# Signal recognition particle 54 kDa protein (SRP54) in Sus scrofa [F2Z5M9]

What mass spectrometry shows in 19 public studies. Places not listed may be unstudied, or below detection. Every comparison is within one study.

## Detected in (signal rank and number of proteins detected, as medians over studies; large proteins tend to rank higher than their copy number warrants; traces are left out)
  pituitary gland | #710 of 6400 (1 study)
  pancreas | #950 of 6500 (2 studies, 660 to 1200)
  granulosa cells | #840 of 3700 (2 studies, 560 to 1100)
  pancreatic ductal organoids | #1400 of 8300 (1 study)
  stomach fundus | #890 of 2400 (1 study)
  jejunum | #1300 of 3500 (1 study)
  jejunum (Sus scrofa domesticus with Porcine epidemic diarrhea virus) | #790 of 1300 (1 study)
  liver | #1800 of 5600 (1 study)
  left ventricle | #1700 of 5000 (1 study)
  IPEC-J2 cells | #1100 of 2000 (1 study)
  ileum | #1400 of 3300 (1 study)
  right ventricle | #1900 of 5000 (1 study)
  stomach pylorus | #1500 of 3000 (1 study)
  left atrium | #1900 of 5200 (1 study)
  right atrium | #2000 of 5200 (1 study)
  kidney | #1600 of 3300 (1 study)
  cecum | #1800 of 3500 (1 study)
  lung | #2400 of 6100 (1 study)
  duodenum | #1800 of 3500 (1 study)
  anterior pituitary cells | #2600 of 6400 (1 study)
  lung | #2200 of 4600 (1 study)
  distal colon | #1900 of 3200 (1 study)
  lung lower lobe | #1900 of 3200 (1 study)
  lung upper lobe | #1900 of 2900 (1 study)
  proximal colon | #2100 of 3500 (1 study)
  endometrium | #2700 of 5100 (1 study)
  caudate nucleus | #2900 of 5100 (1 study)
  cerebral cortex | #2900 of 4600 (1 study)
  longissimus dorsi muscle | #3200 of 5100 (1 study)